**Golgi membrane protein 1 (H671_3g10407), Cricetulus griseus**

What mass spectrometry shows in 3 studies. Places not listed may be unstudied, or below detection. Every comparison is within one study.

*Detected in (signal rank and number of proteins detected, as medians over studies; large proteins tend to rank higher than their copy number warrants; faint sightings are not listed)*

CHO-K1 cells  #2900 of 5500 (1 study)
CHO-K1GS cells  #3300 of 4700 (1 study)

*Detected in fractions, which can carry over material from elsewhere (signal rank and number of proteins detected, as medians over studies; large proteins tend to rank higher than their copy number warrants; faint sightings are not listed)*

CHO-K1 cells, culture medium  #26 of 100 (1 study)

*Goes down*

stationary phase (168 h) vs exponential growth phase (96 h) — non-antibody-producing CHO-K1GS cells grown in shake-flask culture — quantified only in Exponential (n=4)

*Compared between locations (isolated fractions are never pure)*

small extracellular vesicles vs soluble host cell protein, late death phase — Cricetulus griseus CHO-K1 cells — quantified only in HCP late death (n=2)